Title: Late endosomal/lysosomal adaptor, MAPK and MTOR activator 2 (Lamtor2), Rattus norvegicus [A0A1B0GWT7]

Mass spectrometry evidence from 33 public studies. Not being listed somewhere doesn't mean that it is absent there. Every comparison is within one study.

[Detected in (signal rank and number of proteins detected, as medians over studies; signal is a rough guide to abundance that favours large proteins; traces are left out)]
- bone marrow mesenchymal stromal cells: #990 of 7300 (1 study)
- cerebral cortex: #970 of 3900 (1 study)
- atrial cardiomyocytes: #1400 of 4400 (1 study)
- kidney tubules: #1700 of 5900 (1 study)
- NR8383 cells: #1800 of 6000 (1 study)
- oligodendrocyte precursor cells: #1500 of 3400 (1 study)
- PC12 cells: #1800 of 3900 (1 study)
- spinal cord: #2400 of 6900 (2 studies, 1600 to 3200)
- cardiomyocytes: #2100 of 4700 (2 studies, 1500 to 2700)
- left ventricle: #2300 of 5400 (1 study)
- heart left ventricle: #1900 of 3400 (1 study)
- hippocampus: #2800 of 6400 (4 studies, 1800 to 4200)
- heart: #2600 of 5500 (4 studies, 1700 to 3300)
- INS-1 cells: #2400 of 4600 (1 study)
- kidney: #3000 of 7300 (3 studies, 2200 to 3000)
- right ventricle: #2600 of 5300 (1 study)
- nucleus accumbens: #2800 of 5900 (2 studies, 2500 to 3200)
- R28 cells: #2400 of 4200 (1 study)
- left atrium: #2900 of 5600 (1 study)
- right atrium: #2900 of 5700 (1 study)
- INS-1E cells: #4400 of 10000 (1 study)
- frontal cortex: #3700 of 6700 (1 study)
- submandibular gland: #3100 of 4700 (1 study)
- lung: #3300 of 5100 (1 study)
- neurointermediate lobe of pituitary: #4300 of 7400 (2 studies, 3700 to 4800)
- cultured neuronal cells: #4000 of 6300 (1 study)

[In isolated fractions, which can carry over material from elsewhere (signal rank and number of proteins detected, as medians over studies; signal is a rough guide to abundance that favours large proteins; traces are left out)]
- INS-1E cells, nucleus: #1800 of 9300 (1 study)

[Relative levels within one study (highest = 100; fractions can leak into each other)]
- fractions of INS-1E cells: nucleus 100, membranes 20, whole 18, cytoplasm 6

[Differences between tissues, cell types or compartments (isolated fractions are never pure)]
- cytoplasm vs total lysate [Rattus norvegicus INS-1E cells]: 4.2x lower (n=3)
- nucleus vs total lysate [Rattus norvegicus INS-1E cells]: 5x higher (n=3)
- tubules vs glomeruli, after ex vivo perifusion [Rattus norvegicus]: 12x higher (n=3)